Cavia porcellus VRK1 Protein kinase domain-containing protein

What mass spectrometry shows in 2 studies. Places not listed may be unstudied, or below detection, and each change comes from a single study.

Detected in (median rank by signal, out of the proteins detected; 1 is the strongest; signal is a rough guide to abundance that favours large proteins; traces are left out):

- choroid [#2700 of 6700 (1 study)]
- retina [#3200 of 6600 (1 study)]
- sclera [#3300 of 6100 (1 study)]

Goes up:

- left ventricle free wall of guinea pig hearts; aortic constriction plus isoproterenol heart failure vs sham control: 2x (n=4)